Title: Chlorocebus sabaeus POLR1B (DNA-directed RNA polymerase subunit beta)

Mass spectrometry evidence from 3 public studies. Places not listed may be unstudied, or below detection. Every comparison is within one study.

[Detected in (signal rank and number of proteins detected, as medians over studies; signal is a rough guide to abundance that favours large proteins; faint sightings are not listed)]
* COS-7 cells | #1600 of 7900 (1 study)
* Vero E6 cells (Chlorocebus sabaeus with Severe acute respiratory syndrome coronavirus 2) | #1600 of 5200 (2 studies, 780 to 2400)
* Vero E6 cells | #1700 of 5100 (2 studies, 1100 to 2400)